== Xenopus tropicalis tadpoles treated with a G6PD inhibitor versus DMSO: positive-ion metabolites ==

Stage 41 Xenopus tropicalis tadpoles were reared for 24 hours in medium containing 10 µM of a small-molecule inhibitor of glucose-6-phosphate dehydrogenase (G6PD), or in 0.1% DMSO as the vehicle control. G6PD catalyses the first, committed step of the oxidative pentose phosphate pathway, which supplies NADPH and ribose for nucleotides. Whole animals were extracted and polar metabolites measured with a targeted positive-ion panel.

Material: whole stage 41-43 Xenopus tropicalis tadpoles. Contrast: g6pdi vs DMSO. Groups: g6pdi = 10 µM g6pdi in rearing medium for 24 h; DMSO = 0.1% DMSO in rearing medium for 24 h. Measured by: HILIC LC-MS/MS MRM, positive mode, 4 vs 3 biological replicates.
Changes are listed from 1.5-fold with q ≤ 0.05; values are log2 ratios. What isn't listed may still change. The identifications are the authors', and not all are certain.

Of 103 compounds compared, 4 were higher and 1 lower in “g6pdi” than in “DMSO”.

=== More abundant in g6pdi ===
Phosphorylcholine: +1.1, 4/4 agree; Succinylcarnitine: +1.0, 4/4 agree; 4-Guanidinobutanoic acid: +0.8, 4/4 agree; Deoxycarnitine: +0.8, 4/4 agree.

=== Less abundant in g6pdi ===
Acetylcholine: -0.8, 4/4 agree.

Few metabolites shift. Phosphorylcholine, succinylcarnitine and deoxycarnitine rise, and acetylcholine falls. These compounds touch choline and carnitine metabolism rather than the pentose phosphate pathway itself.